**Glycine max Arginine biosynthesis bifunctional protein ArgJ, chloroplastic (LOC100809547)**

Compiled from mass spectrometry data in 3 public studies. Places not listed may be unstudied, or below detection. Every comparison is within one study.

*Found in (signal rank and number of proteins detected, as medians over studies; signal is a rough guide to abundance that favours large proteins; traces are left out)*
seed	rank 1100 of 3500 (1 study)
radicle	rank 1900 of 3100 (1 study)
leaf	rank 4200 of 7200 (1 study)